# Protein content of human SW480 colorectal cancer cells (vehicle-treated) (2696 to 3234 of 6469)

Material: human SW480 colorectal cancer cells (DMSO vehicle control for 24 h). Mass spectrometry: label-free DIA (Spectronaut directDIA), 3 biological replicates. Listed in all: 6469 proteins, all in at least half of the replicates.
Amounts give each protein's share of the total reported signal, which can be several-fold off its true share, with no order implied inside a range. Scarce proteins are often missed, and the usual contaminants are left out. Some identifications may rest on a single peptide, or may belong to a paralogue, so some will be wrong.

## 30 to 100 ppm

| gene | protein |
| --- | --- |
| AAR2 | Protein AAR2 homolog |
| AARSD1 | Alanyl-tRNA editing protein Aarsd1 |
| ABCD1 | ATP-binding cassette sub-family D member 1 |
| ABI1 | Abl interactor 1 |
| ACOT1 | Acyl-coenzyme A thioesterase 1 |
| ACOX1 | Peroxisomal acyl-coenzyme A oxidase 1 |
| ACP6 | Lysophosphatidic acid phosphatase type 6 |
| ACSL3 | Fatty acid CoA ligase Acsl3 |
| ADNP | Activity-dependent neuroprotector homeobox protein |
| ADPGK | ADP-dependent glucokinase |
| AGPAT1 | 1-acyl-sn-glycerol-3-phosphate acyltransferase alpha |
| AIDA | Axin interactor, dorsalization-associated protein |
| AIF1L | Allograft inflammatory factor 1-like |
| ALAD | Delta-aminolevulinic acid dehydratase |
| AMPD2 | AMP deaminase 2 |
| ANKMY2 | Ankyrin repeat and MYND domain-containing protein 2 |
| ANO8 | Anoctamin-8 |
| AP1G1 | AP-1 complex subunit gamma-1 |
| AP1G2 | AP-1 complex subunit gamma-like 2 |
| AP3S1 | AP-3 complex subunit sigma-1 |
| AP5Z1 | AP-5 complex subunit zeta-1 |
| APAF1 | Apoptotic protease-activating factor 1 |
| APOBEC3B | DNA dC->dU-editing enzyme APOBEC-3B |
| APP | Amyloid-beta precursor protein |
| ARAF | Serine/threonine-protein kinase A-Raf |
| ARHGAP35 | Rho GTPase-activating protein 35 |
| ARL2BP | ADP-ribosylation factor-like protein 2-binding protein |
| ARMC8 | Armadillo repeat-containing protein 8 |
| ATAD1 | Outer mitochondrial transmembrane helix translocase |
| ATF7IP | Activating transcription factor 7-interacting protein 1 |
| ATG3 | Ubiquitin-like-conjugating enzyme ATG3 |
| ATG5 | Autophagy protein 5 |
| ATL2 | Atlastin-2 |
| ATP5F1E/ATP5F1EP2 | ATP synthase F(1) complex subunit epsilon, mitochondrial |
| ATPAF1 | ATP synthase mitochondrial F1 complex assembly factor 1 |
| ATRX | Transcriptional regulator ATRX |
| AURKB | Aurora kinase B |
| B3GLCT | Beta-1,3-glucosyltransferase |
| BAD | Bcl2-associated agonist of cell death |
| BAK1 | Bcl-2 homologous antagonist/killer |
| BANF1 | Barrier-to-autointegration factor |
| BARGIN | Bargin |
| BCCIP | BRCA2 and CDKN1A-interacting protein |
| BCL10 | B-cell lymphoma/leukemia 10 |
| BCL7C | B-cell CLL/lymphoma 7 protein family member C |
| BIRC6 | Dual E2 ubiquitin-conjugating enzyme/E3 ubiquitin-protein ligase BIRC6 |
| BPTF | Nucleosome-remodeling factor subunit BPTF |
| BRD3 | Bromodomain-containing protein 3 |
| BTN2A1 | Butyrophilin subfamily 2 member A1 |
| C1orf122 | Uncharacterized protein C1orf122 |
| CAP2 | Adenylyl cyclase-associated protein 2 |
| CARNMT1 | Carnosine N-methyltransferase |
| CBLL1 | E3 ubiquitin-protein ligase Hakai |
| CCDC50 | Coiled-coil domain-containing protein 50 |
| CCDC51 | Mitochondrial potassium channel |
| CCDC93 | Coiled-coil domain-containing protein 93 |
| CCNB1 | G2/mitotic-specific cyclin-B1 |
| CD3D | T-cell surface glycoprotein CD3 delta chain |
| CD58 | Lymphocyte function-associated antigen 3 |
| CDC42BPA | Serine/threonine-protein kinase MRCK alpha |
| CDCA5 | Sororin |
| CDCA8 | Borealin |
| CDK6 | Cyclin-dependent kinase 6 |
| CDK7 | Cyclin-dependent kinase 7 |
| CDK9 | Cyclin-dependent kinase 9 |
| CENPB | Major centromere autoantigen B |
| CENPC | Centromere protein C |
| CENPV | Centromere protein V |
| CERS2 | Ceramide synthase 2 |
| CFL2 | Cofilin-2 |
| CHDH | Choline dehydrogenase, mitochondrial |
| CHMP5 | Charged multivesicular body protein 5 |
| CHST11 | Carbohydrate sulfotransferase 11 |
| CIAO2A | Cytosolic iron-sulfur assembly component 2A |
| CISD2 | CDGSH iron-sulfur domain-containing protein 2 |
| CKMT1A | Creatine kinase U-type, mitochondrial |
| CLASP2 | CLIP-associating protein 2 |
| CLCN7 | H(+)/Cl(-) exchange transporter 7 |
| CLIP2 | CAP-Gly domain-containing linker protein 2 |
| CNOT11 | CCR4-NOT transcription complex subunit 11 |
| CNOT2 | CCR4-NOT transcription complex subunit 2 |
| COA6 | Cytochrome c oxidase assembly factor 6 homolog |
| COG3 | Conserved oligomeric Golgi complex subunit 3 |
| COQ8B | Atypical kinase COQ8B, mitochondrial |
| CORO1A | Coronin-1A |
| CSNK1G3 | Casein kinase I isoform gamma-3 |
| CSRP1 | Cysteine and glycine-rich protein 1 |
| CTNNAL1 | Alpha-catulin |
| CTSC | Dipeptidyl peptidase 1 |
| CUL4A | Cullin-4A |
| CUTC | Copper homeostasis protein cutC homolog |
| CYB5R1 | NADH-cytochrome b5 reductase 1 |
| CYBRD1 | Plasma membrane ascorbate-dependent reductase CYBRD1 |
| CYP2S1 | Cytochrome P450 2S1 |
| CYRIB | CYFIP-related Rac1 interactor B |
| CZIB | CXXC motif containing zinc binding protein |
| DACH1 | Dachshund homolog 1 |
| DBN1 | Drebrin |
| DCAF7 | DDB1- and CUL4-associated factor 7 |
| DCLK1 | Serine/threonine-protein kinase DCLK1 |
| DCTD | Deoxycytidylate deaminase |
| DCTN5 | Dynactin subunit 5 |
| DCUN1D5 | DCN1-like protein 5 |
| DDAH2 | Putative hydrolase DDAH2 |
| DDX49 | Probable ATP-dependent RNA helicase DDX49 |
| DDX50 | ATP-dependent RNA helicase DDX50 |
| DDX51 | ATP-dependent RNA helicase DDX51 |
| DENND10 | DENN domain-containing protein 10 |
| DENND1A | DENN domain-containing protein 1A |
| DHODH | Dihydroorotate dehydrogenase (quinone), mitochondrial |
| DHX16 | Pre-mRNA-splicing factor ATP-dependent RNA helicase DHX16 |
| DHX8 | ATP-dependent RNA helicase DHX8 |
| DIMT1 | Dimethyladenosine transferase |
| DNAJA2 | DnaJ homolog subfamily A member 2 |
| DNAJC13 | DnaJ homolog subfamily C member 13 |
| DNAJC19 | Mitochondrial import inner membrane translocase subunit TIM14 |
| DNM1 | Dynamin-1 |
| DNMT3A | DNA (cytosine-5)-methyltransferase 3A |
| DPP9 | Dipeptidyl peptidase 9 |
| DR1 | Protein Dr1 |
| DSCC1 | Sister chromatid cohesion protein DCC1 |
| DYNLL1 | Dynein light chain 1, cytoplasmic |
| E9PSI1 | Transmembrane 9 superfamily member |
| EARS2 | Nondiscriminating glutamyl-tRNA synthetase EARS2, mitochondrial |
| ECD | Protein ecdysoneless homolog |
| ECE1 | Endothelin-converting enzyme 1 |
| EIF2B3 | Translation initiation factor eIF2B subunit gamma |
| EIF2B5 | Translation initiation factor eIF2B subunit epsilon |
| ELMOD2 | ELMO domain-containing protein 2 |
| EMC1 | ER membrane protein complex subunit 1 |
| EMC8 | ER membrane protein complex subunit 8 |
| EML3 | Echinoderm microtubule-associated protein-like 3 |
| ENDOD1 | Endonuclease domain-containing 1 protein |
| ENDOG | Endonuclease G, mitochondrial |
| ENY2 | Transcription and mRNA export factor ENY2 |
| EPHB2 | Ephrin type-B receptor 2 |
| ERAL1 | GTPase Era, mitochondrial |
| ERGIC3 | Endoplasmic reticulum-Golgi intermediate compartment protein 3 |
| ERI3 | ERI1 exoribonuclease 3 |
| ERMP1 | Endoplasmic reticulum metallopeptidase 1 |
| ESRP2 | Epithelial splicing regulatory protein 2 |
| EXD2 | Exonuclease 3'-5' domain-containing protein 2 |
| EXOSC3 | Exosome complex component RRP40 |
| EZH2 | Histone-lysine N-methyltransferase EZH2 |
| F8A1 | 40-kDa huntingtin-associated protein |
| FADS1 | Acyl-CoA (8-3)-desaturase |
| FAM133B | Protein FAM133B |
| FAM136A | Protein FAM136A |
| FAR1 | Fatty acyl-CoA reductase 1 |
| FASTKD2 | FAST kinase domain-containing protein 2, mitochondrial |
| FCHSD1 | F-BAR and double SH3 domains protein 1 |
| FERMT2 | Fermitin family homolog 2 |
| FHL3 | Four and a half LIM domains protein 3 |
| FMR1 | Fragile X messenger ribonucleoprotein 1 |
| FN3K | Fructosamine-3-kinase |
| FNBP4 | Formin-binding protein 4 |
| FOXK1 | Forkhead box protein K1 |
| FOXK2 | Forkhead box protein K2 |
| GABARAPL1 | Gamma-aminobutyric acid receptor-associated protein-like 1 |
| GABARAPL2 | Gamma-aminobutyric acid receptor-associated protein-like 2 |
| GADD45GIP1 | Large ribosomal subunit protein mL64 |
| GATB | Glutamyl-tRNA(Gln) amidotransferase subunit B, mitochondrial |
| GBF1 | Golgi-specific brefeldin A-resistance guanine nucleotide exchange factor 1 |
| GCLC | Glutamate--cysteine ligase catalytic subunit |
| GLG1 | Golgi apparatus protein 1 |
| GLUL | Glutamine synthetase |
| GNAI1 | Guanine nucleotide-binding protein G(i) subunit alpha-1 |
| GNAQ | Guanine nucleotide-binding protein G(q) subunit alpha |
| GNPNAT1 | Glucosamine 6-phosphate N-acetyltransferase |
| GOLGA5 | Golgin subfamily A member 5 |
| GOSR1 | Golgi SNAP receptor complex member 1 |
| GPAA1 | GPI-anchor transamidase component GPAA1 |
| GPATCH11 | G patch domain-containing protein 11 |
| GPN1 | GPN-loop GTPase 1 |
| GPR107 | Protein GPR107 |
| GPX4 | Phospholipid hydroperoxide glutathione peroxidase GPX4 |
| GRIPAP1 | GRIP1-associated protein 1 |
| GRK2 | Beta-adrenergic receptor kinase 1 |
| GRN | Progranulin |
| GSPT2 | Eukaryotic peptide chain release factor GTP-binding subunit ERF3B |
| GSTZ1 | Maleylacetoacetate isomerase |
| GTF2A2 | Transcription initiation factor IIA subunit 2 |
| GTF2H2 | General transcription factor IIH subunit 2 |
| GUK1 | Guanylate kinase |
| HACD2 | Very-long-chain (3R)-3-hydroxyacyl-CoA dehydratase 2 |
| HACL1 | 2-hydroxyacyl-CoA lyase 1 |
| HAGH | Hydroxyacylglutathione hydrolase, mitochondrial |
| HIP1 | Huntingtin-interacting protein 1 |
| HMCES | Abasic site processing protein HMCES |
| HMGN2 | Non-histone chromosomal protein HMG-17 |
| HPF1 | Histone PARylation factor 1 |
| HS1BP3 | HCLS1-binding protein 3 |
| HSBP1 | Heat shock factor-binding protein 1 |
| HSP90AA4P | Putative heat shock protein HSP 90-alpha A4 |
| HSP90AB3P | Putative heat shock protein HSP 90-beta-3 |
| HYPK | Huntingtin-interacting protein K |
| IDH3G | Isocitrate dehydrogenase [NAD] subunit gamma, mitochondrial |
| IFITM2 | Interferon-induced transmembrane protein 2 |
| INTS11 | Integrator complex subunit 11 |
| INTS3 | Integrator complex subunit 3 |
| IPO8 | Importin-8 |
| IQGAP3 | Ras GTPase-activating-like protein IQGAP3 |
| IRF2BP1 | Interferon regulatory factor 2-binding protein 1 |
| ISCU | Iron-sulfur cluster assembly enzyme ISCU |
| ITPA | Inosine triphosphate pyrophosphatase |
| IVNS1ABP | Influenza virus NS1A-binding protein |
| JMJD6 | Bifunctional arginine demethylase and lysyl-hydroxylase JMJD6 |
| KDM5C | Lysine-specific demethylase 5C |
| KIF3A | Kinesin-like protein KIF3A |
| KPNA6 | Importin subunit alpha-7 |
| KTI12 | Protein KTI12 homolog |
| LAMA3 | Laminin subunit alpha-3 |
| LAMA5 | Laminin subunit alpha-5 |
| LARP4 | La-related protein 4 |
| LARP4B | La-related protein 4B |
| LEF1 | Lymphoid enhancer-binding factor 1 |
| LEMD3 | Inner nuclear membrane protein Man1 |
| LENG1 | Leukocyte receptor cluster member 1 |
| LGALS8 | Galectin-8 |
| LGALSL | Galectin-related protein |
| LPCAT3 | Lysophospholipid acyltransferase 5 |
| LRRC31 | Leucine-rich repeat-containing protein 31 |
| LRRC8A | Volume-regulated anion channel subunit LRRC8A |
| LRRC8E | Volume-regulated anion channel subunit LRRC8E |
| LSR | Lipolysis-stimulated lipoprotein receptor |
| LYPLAL1 | Lysophospholipase-like protein 1 |
| LZIC | Protein LZIC |
| MAP1S | Microtubule-associated protein 1S |
| MAP3K20 | Mitogen-activated protein kinase kinase kinase 20 |
| MAP4K4 | Mitogen-activated protein kinase kinase kinase kinase 4 |
| MAPKAPK3 | MAP kinase-activated protein kinase 3 |
| MAPT | Microtubule-associated protein tau |
| MBD3 | Methyl-CpG-binding domain protein 3 |
| MCCC1 | Methylcrotonoyl-CoA carboxylase subunit alpha, mitochondrial |
| ME2 | NAD-dependent malic enzyme, mitochondrial |
| MEAK7 | MTOR-associated protein MEAK7 |
| MED12 | Mediator of RNA polymerase II transcription subunit 12 |
| MED24 | Mediator of RNA polymerase II transcription subunit 24 |
| MED27 | Mediator of RNA polymerase II transcription subunit 27 |
| MFAP1 | Microfibrillar-associated protein 1 |
| MGAT5 | Alpha-1,6-mannosylglycoprotein 6-beta-N-acetylglucosaminyltransferase A |
| MIPEP | Mitochondrial intermediate peptidase |
| MITD1 | MIT domain-containing protein 1 |
| MKKS | Alternative protein MKKS |
| MMAB | Corrinoid adenosyltransferase MMAB |
| MMGT1 | ER membrane protein complex subunit 5 |
| MMS19 | MMS19 nucleotide excision repair protein homolog |
| MMTAG2 | Multiple myeloma tumor-associated protein 2 |
| MRPL16 | Large ribosomal subunit protein uL16m |
| MRPL2 | Large ribosomal subunit protein uL2m |
| MRPL23 | Large ribosomal subunit protein uL23m |
| MRPL27 | Large ribosomal subunit protein bL27m |
| MRPL33 | Large ribosomal subunit protein bL33m |
| MRPL34 | Large ribosomal subunit protein bL34m |
| MRPL37 | Large ribosomal subunit protein mL37 |
| MRPL4 | Large ribosomal subunit protein uL4m |
| MRPL48 | Large ribosomal subunit protein mL48 |
| MRPS10 | Small ribosomal subunit protein uS10m |
| MRPS18A | Large ribosomal subunit protein mL66 |
| MRRF | Ribosome-recycling factor, mitochondrial |
| MTOR | Serine/threonine-protein kinase mTOR |
| MTX1 | Metaxin-1 |
| MTX2 | Metaxin-2 |
| MVD | Diphosphomevalonate decarboxylase |
| MYD88 | Myeloid differentiation primary response protein MyD88 |
| MYEF2 | Myelin expression factor 2 |
| MYH14 | Myosin-14 |
| MYLK | Myosin light chain kinase, smooth muscle |
| NAA16 | N-alpha-acetyltransferase 16, NatA auxiliary subunit |
| NAA35 | N-alpha-acetyltransferase 35, NatC auxiliary subunit |
| NAB2 | NGFI-A-binding protein 2 |
| NADSYN1 | Glutamine-dependent NAD(+) synthetase |
| NAE1 | NEDD8-activating enzyme E1 regulatory subunit |
| NAGA | Alpha-N-acetylgalactosaminidase |
| NAPG | Gamma-soluble NSF attachment protein |
| NAPRT | Nicotinate phosphoribosyltransferase |
| NCAPG | Condensin complex subunit 3 |
| NCK1 | SH2/SH3 adapter protein NCK1 |
| NDC1 | Nucleoporin NDC1 |
| NDUFA6 | NADH dehydrogenase [ubiquinone] 1 alpha subcomplex subunit 6 |
| NDUFA8 | NADH dehydrogenase [ubiquinone] 1 alpha subcomplex subunit 8 |
| NDUFAF4 | NADH dehydrogenase [ubiquinone] 1 alpha subcomplex assembly factor 4 |
| NDUFB9 | NADH dehydrogenase [ubiquinone] 1 beta subcomplex subunit 9 |
| NEBL | Nebulette |
| NEFM | Neurofilament medium polypeptide |
| NEK7 | Serine/threonine-protein kinase Nek7 |
| NELFA | Negative elongation factor A |
| NELL2 | Protein kinase C-binding protein NELL2 |
| NEMP1 | Nuclear envelope integral membrane protein 1 |
| NFKBIB | NF-kappa-B inhibitor beta |
| NOL12 | Nucleolar protein 12 |
| NOL9 | Polynucleotide 5'-hydroxyl-kinase NOL9 |
| NOM1 | Nucleolar MIF4G domain-containing protein 1 |
| NOP10 | H/ACA ribonucleoprotein complex subunit 3 |
| NOP16 | Nucleolar protein 16 |
| NOSIP | Nitric oxide synthase-interacting protein |
| NPAT | Protein NPAT |
| NPEPL1 | Probable aminopeptidase NPEPL1 |
| NRG1 | Pro-neuregulin-1, membrane-bound isoform |
| NSA2 | Ribosome biogenesis protein NSA2 homolog |
| NSMCE1 | Non-structural maintenance of chromosomes element 1 homolog |
| NT5DC2 | 5'-nucleotidase domain-containing protein 2 |
| NUBP1 | Cytosolic Fe-S cluster assembly factor NUBP1 |
| NUDT5 | ADP-sugar pyrophosphatase |
| NUMB | Protein numb homolog |
| NUP54 | Nucleoporin p54 |
| OPHN1 | Oligophrenin-1 |
| ORC5 | Origin recognition complex subunit 5 |
| ORC6 | Origin recognition complex subunit 6 |
| OSBPL3 | Oxysterol-binding protein-related protein 3 |
| OSTC | Oligosaccharyltransferase complex subunit OSTC |
| P4HA2 | Prolyl 4-hydroxylase subunit alpha-2 |
| PACS1 | Phosphofurin acidic cluster sorting protein 1 |
| PAK1IP1 | p21-activated protein kinase-interacting protein 1 |
| PALD1 | Paladin |
| PARK7 | Parkinson disease protein 7 |
| PAXBP1 | PAX3- and PAX7-binding protein 1 |
| PCBD2 | Pterin-4-alpha-carbinolamine dehydratase 2 |
| PDE6D | Retinal rod rhodopsin-sensitive cGMP 3',5'-cyclic phosphodiesterase subunit delta |
| PDIA5 | Protein disulfide-isomerase A5 |
| PDPR | Pyruvate dehydrogenase phosphatase regulatory subunit, mitochondrial |
| PEF1 | Peflin |
| PEPD | Xaa-Pro dipeptidase |
| PGGT1B | Geranylgeranyl transferase type-1 subunit beta |
| PGM5 | Phosphoglucomutase-like protein 5 |
| PHC2 | Polyhomeotic-like protein 2 |
| PHF23 | PHD finger protein 23 |
| PHKG2 | Phosphorylase b kinase gamma catalytic chain, liver/testis isoform |
| PHLDA1 | Pleckstrin homology-like domain family A member 1 |
| PHPT1 | 14 kDa phosphohistidine phosphatase |
| PIGK | GPI-anchor transamidase |
| PIGT | GPI-anchor transamidase component PIGT |
| PIP4K2B | Phosphatidylinositol 5-phosphate 4-kinase type-2 beta |
| PITRM1 | Presequence protease, mitochondrial |
| PM20D2 | Xaa-Arg dipeptidase |
| PNPO | Pyridoxine-5'-phosphate oxidase |
| POLD3 | DNA polymerase delta subunit 3 |
| POLDIP2 | Polymerase delta-interacting protein 2 |
| POLR1B | DNA-directed RNA polymerase I subunit RPA2 |
| POLR1C | DNA-directed RNA polymerases I and III subunit RPAC1 |
| POLR2E | DNA-directed RNA polymerases I, II, and III subunit RPABC1 |
| POLR3E | DNA-directed RNA polymerase III subunit RPC5 |
| PON2 | Paraoxonase 2, isoform CRA_a |
| POP1 | Ribonucleases P/MRP protein subunit POP1 |
| POP4 | Ribonuclease P protein subunit p29 |
| PPIL1 | Peptidyl-prolyl cis-trans isomerase-like 1 |
| PPIL3 | Peptidyl-prolyl cis-trans isomerase-like 3 |
| PPOX | Protoporphyrinogen oxidase |
| PPP1R8 | Nuclear inhibitor of protein phosphatase 1 |
| PPP1R9A | Neurabin-1 |
| PPP2R5E | Serine/threonine-protein phosphatase 2A 56 kDa regulatory subunit epsilon isoform |
| PPP4R1 | Serine/threonine-protein phosphatase 4 regulatory subunit 1 |
| PRKAR1B | cAMP-dependent protein kinase type I-beta regulatory subunit |
| PRP4K | Serine/threonine-protein kinase PRP4 homolog |
| PRRC2B | Protein PRRC2B |
| PSMD10 | 26S proteasome non-ATPase regulatory subunit 10 |
| PSME1 | Proteasome activator complex subunit 1 |
| PSME4 | Proteasome activator complex subunit 4 |
| PTAR1 | Protein prenyltransferase alpha subunit repeat-containing protein 1 |
| PTGR2 | Prostaglandin reductase 2 |
| PTPN12 | Tyrosine-protein phosphatase non-receptor type 12 |
| PTPRS | Receptor-type tyrosine-protein phosphatase S |
| PXK | PX domain-containing protein kinase-like protein |
| PYCR1 | Pyrroline-5-carboxylate reductase 1, mitochondrial |
| PYM1 | Partner of Y14 and mago |
| QKI | KH domain-containing RNA-binding protein QKI |
| QSOX1 | Sulfhydryl oxidase 1 |
| QSOX2 | Sulfhydryl oxidase 2 |
| QTRT2 | Queuine tRNA-ribosyltransferase accessory subunit 2 |
| RAB11FIP1 | Rab11 family-interacting protein 1 |
| RAB1B | Ras-related protein Rab-1B |
| RAB20 | Ras-related protein Rab-20 |
| RAB33B | Ras-related protein Rab-33B |
| RAB4A | Ras-related protein Rab-4A |
| RAB5A | Ras-related protein Rab-5A |
| RAB8A | Ras-related protein Rab-8A |
| RABEP1 | Rab GTPase-binding effector protein 1 |
| RABGAP1 | Rab GTPase-activating protein 1 |
| RANBP3 | Ran-binding protein 3 |
| RAP1GDS1 | Rap1 GTPase-GDP dissociation stimulator 1 |
| RAVER1 | Ribonucleoprotein PTB-binding 1 |
| RBM22 | Pre-mRNA-splicing factor RBM22 |
| RBM33 | RNA-binding protein 33 |
| RBM34 | RNA-binding protein 34 |
| RBMS2 | RNA-binding motif, single-stranded-interacting protein 2 |
| RDH14 | Retinol dehydrogenase 14 |
| RETREG2 | Reticulophagy regulator 2 |
| REXO4 | RNA exonuclease 4 |
| RFC3 | Replication factor C subunit 3 |
| RGS14 | Regulator of G-protein signaling 14 |
| RHOF | Rho-related GTP-binding protein RhoF |
| RHOT1 | Mitochondrial Rho GTPase 1 |
| RHOT2 | Mitochondrial Rho GTPase 2 |
| RIC8A | Chaperone Ric-8A |
| RIPK1 | Receptor-interacting serine/threonine-protein kinase 1 |
| RP2 | Protein XRP2 |
| RPE | Ribulose-phosphate 3-epimerase |
| RPF2 | Ribosome production factor 2 homolog |
| RPLP1 | Large ribosomal subunit protein P1 |
| RPP38 | Ribonuclease P protein subunit p38 |
| RPTOR | Regulatory-associated protein of mTOR |
| RPUSD3 | Mitochondrial mRNA pseudouridine synthase RPUSD3 |
| RRAS | Ras-related protein R-Ras |
| RSL24D1 | Probable ribosome biogenesis protein RLP24 |
| RSRC1 | Serine/Arginine-related protein 53 |
| RTCA | RNA 3'-terminal phosphate cyclase |
| RTKN | Rhotekin |
| RUNX1 | Runt-related transcription factor 1 |
| RUNX2 | Runt-related transcription factor 2 |
| RUSF1 | RUS family member 1 |
| RWDD4 | RWD domain-containing protein 4 |
| S100A16 | Protein S100-A16 |
| SBNO1 | Protein strawberry notch homolog 1 |
| SCAF4 | SR-related and CTD-associated factor 4 |
| SCRN2 | Secernin-2 |
| SEC61G | Protein transport protein Sec61 subunit gamma |
| SEC63 | Translocation protein SEC63 homolog |
| SELENOH | Selenoprotein H |
| SERPINB6 | Serpin B6 |
| SETD3 | Actin-histidine N-methyltransferase |
| SF3B4 | Splicing factor 3B subunit 4 |
| SF3B5 | Splicing factor 3B subunit 5 |
| SGPL1 | Sphingosine-1-phosphate lyase 1 |
| SHC1 | SHC-transforming protein 1 |
| SHKBP1 | SH3KBP1-binding protein 1 |
| SKP2 | S-phase kinase-associated protein 2 |
| SLBP | Histone RNA hairpin-binding protein |
| SLC27A2 | Long-chain fatty acid transport protein 2 |
| SLC27A4 | Long-chain fatty acid transport protein 4 |
| SLC38A1 | Sodium-coupled neutral amino acid symporter 1 |
| SLC4A7 | Sodium bicarbonate cotransporter 3 |
| SLC5A3 | Sodium/myo-inositol cotransporter |
| SLX9 | Ribosome biogenesis protein SLX9 homolog |
| SMAP2 | Stromal membrane-associated protein 2 |
| SMN1 | Survival motor neuron protein |
| SMPD4 | Sphingomyelin phosphodiesterase 4 |
| SMU1 | WD40 repeat-containing protein SMU1 |
| SNTB2 | Beta-2-syntrophin |
| SNX18 | Sorting nexin-18 |
| SOD2 | Superoxide dismutase [Mn], mitochondrial |
| SPAG5 | Sperm-associated antigen 5 |
| SPCS1 | Signal peptidase complex subunit 1 |
| SQOR | Sulfide:quinone oxidoreductase, mitochondrial |
| SRA1 | Steroid receptor RNA activator 1 |
| SRGAP2 | SLIT-ROBO Rho GTPase-activating protein 2 |
| SSR3 | Translocon-associated protein subunit gamma |
| STAG1 | Cohesin subunit SA-1 |
| STAM2 | Signal transducing adapter molecule 2 |
| STIM1 | Stromal interaction molecule 1 |
| STRN | Striatin |
| STX6 | Syntaxin-6 |
| STXBP3 | Syntaxin-binding protein 3 |
| SUGP1 | SURP and G-patch domain-containing protein 1 |
| SUMF2 | Inactive C-alpha-formylglycine-generating enzyme 2 |
| SURF1 | Surfeit locus protein 1 |
| TAB1 | TGF-beta-activated kinase 1 and MAP3K7-binding protein 1 |
| TANC1 | Protein TANC1 |
| TANC2 | Protein TANC2 |
| TAP2 | Antigen peptide transporter 2 |
| TASOR2 | Protein TASOR 2 |
| TATDN1 | Deoxyribonuclease TATDN1 |
| TBC1D24 | TBC1 domain family member 24 |
| TBC1D5 | TBC1 domain family member 5 |
| TBK1 | Serine/threonine-protein kinase TBK1 |
| TELO2 | Telomere length regulation protein TEL2 homolog |
| TGFBRAP1 | Transforming growth factor-beta receptor-associated protein 1 |
| THOC3 | THO complex subunit 3 |
| TMEM106B | Transmembrane protein 106B |
| TMEM160 | Transmembrane protein 160 |
| TMEM165 | Putative divalent cation/proton antiporter TMEM165 |
| TMEM223 | Transmembrane protein 223 |
| TMEM30A | Cell cycle control protein 50A |
| TMEM70 | Transmembrane protein 70, mitochondrial |
| TMEM97 | Sigma intracellular receptor 2 |
| TMX3 | Protein disulfide-isomerase TMX3 |
| TMX4 | Thioredoxin-related transmembrane protein 4 |
| TNFRSF10A | Tumor necrosis factor receptor superfamily member 10A |
| TOLLIP | Toll-interacting protein |
| TOM1L2 | TOM1-like protein 2 |
| TP53 | Cellular tumor antigen p53 |
| TPBG | Trophoblast glycoprotein |
| TRA2A | Transformer-2 protein homolog alpha |
| TRIM33 | E3 ubiquitin-protein ligase TRIM33 |
| TRIM65 | E3 ubiquitin-protein ligase TRIM65 |
| TRIP6 | Thyroid receptor-interacting protein 6 |
| TRMT6 | tRNA (adenine(58)-N(1))-methyltransferase non-catalytic subunit TRM6 |
| TSEN15 | tRNA-splicing endonuclease subunit Sen15 |
| TSNAX | Translin-associated protein X |
| TSPAN6 | Tetraspanin-6 |
| TSPYL2 | Testis-specific Y-encoded-like protein 2 |
| TTC4 | Tetratricopeptide repeat protein 4 |
| TTC9C | Tetratricopeptide repeat protein 9C |
| TTI1 | TELO2-interacting protein 1 homolog |
| TTK | Dual specificity protein kinase TTK |
| TXNDC9 | Thioredoxin domain-containing protein 9 |
| TXNL1 | Thioredoxin-like protein 1 |
| TYK2 | Non-receptor tyrosine-protein kinase TYK2 |
| UAP1L1 | UDP-N-acetylhexosamine pyrophosphorylase-like protein 1 |
| UBAP2L | Ubiquitin-associated protein 2-like |
| UBE2E3 | Ubiquitin-conjugating enzyme E2 E3 |
| UBE2H | Ubiquitin-conjugating enzyme E2 H |
| UBE2T | Ubiquitin-conjugating enzyme E2 T |
| UBE2Z | Ubiquitin-conjugating enzyme E2 Z |
| UBE4A | Ubiquitin conjugation factor E4 A |
| UBE4B | Ubiquitin conjugation factor E4 B |
| UBL5 | Ubiquitin-like protein 5 |
| UBR5 | E3 ubiquitin-protein ligase UBR5 |
| UBR7 | Putative E3 ubiquitin-protein ligase UBR7 |
| UBXN4 | UBX domain-containing protein 4 |
| UBXN7 | UBX domain-containing protein 7 |
| UFM1 | Ubiquitin-fold modifier 1 |
| URB2 | Unhealthy ribosome biogenesis protein 2 homolog |
| USP10 | Ubiquitin carboxyl-terminal hydrolase 10 |
| USP22 | Ubiquitin carboxyl-terminal hydrolase 22 |
| USP3 | Ubiquitin carboxyl-terminal hydrolase 3 |
| UTP6 | U3 small nucleolar RNA-associated protein 6 homolog |
| VPS13D | Intermembrane lipid transfer protein VPS13D |
| VPS25 | Vacuolar protein-sorting-associated protein 25 |
| VTI1B | Vesicle transport through interaction with t-SNAREs homolog 1B |
| WASF2 | Actin-binding protein WASF2 |
| WASH3P/WASH2P | Putative WAS protein family homolog 3 |
| WASHC4 | WASH complex subunit 4 |
| WDR13 | WD repeat-containing protein 13 |
| WDR4 | tRNA (guanine-N(7)-)-methyltransferase non-catalytic subunit WDR4 |
| WDR44 | WD repeat-containing protein 44 |
| WLS | Protein wntless homolog |
| XAB2 | Pre-mRNA-splicing factor SYF1 |
| XIAP | E3 ubiquitin-protein ligase XIAP |
| XPO4 | Exportin-4 |
| XPO5 | Exportin-5 |
| YIPF6 | Protein YIPF6 |
| ZC3H7B | Zinc finger CCCH domain-containing protein 7B |
| ZDHHC5 | Palmitoyltransferase ZDHHC5 |
| ZMYM2 | Zinc finger MYM-type protein 2 |
| ZNF346 | Zinc finger protein 346 |
| ZNF428 | Zinc finger protein 428 |
| ZNF8 | Zinc finger protein 8 |
| ZNG1A | Zinc-regulated GTPase metalloprotein activator 1A |
| ZW10 | Centromere/kinetochore protein zw10 homolog |